== Polar metabolite changes in human SEM leukaemia cells after CRISPR knockout of the copper importer SLC31A1 ==

SLC31A1 (CTR1) is the main copper importer at the cell surface. Copper is needed for cytochrome c oxidase (complex IV of the electron transport chain). SEM acute lymphoblastic leukaemia cells were edited with doxycycline-induced Cas9 and either of two SLC31A1-targeting guides or an intergenic control guide, sorted for low or normal SLC31A1, expanded in standard culture, and profiled by targeted HILIC LC-MS.

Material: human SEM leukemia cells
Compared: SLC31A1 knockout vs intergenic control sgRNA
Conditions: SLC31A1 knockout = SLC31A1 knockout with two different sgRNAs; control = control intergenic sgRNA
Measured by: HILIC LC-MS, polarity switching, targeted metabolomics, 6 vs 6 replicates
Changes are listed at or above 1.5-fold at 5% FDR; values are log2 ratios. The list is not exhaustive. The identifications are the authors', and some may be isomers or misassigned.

Of 94 compounds compared, 4 were higher and 2 lower in “SLC31A1 knockout” than in “control”.

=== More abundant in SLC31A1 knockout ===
metabolite,log2_ratio,q
Glycerol 3-phosphate,+1.8,0.02
UMP,+1.4,0.05
AMP,+1.3,0.02
ADP,+0.7,0.05

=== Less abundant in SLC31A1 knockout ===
name,log2_ratio,q
Aspartic acid,-0.9,0.05
UDP-GlcNAc,-0.7,0.05

Aspartate falls and glycerol 3-phosphate rises, as expected when respiration is impaired: aspartate synthesis depends on electron transport chain activity, and glycerol 3-phosphate builds up when NADH reoxidation is limited. Nucleotide monophosphates (UMP, AMP) and ADP increase. The two guides behave alike, which argues against a single off-target or clonal effect, though the edited cells are sorted pools and not single clones.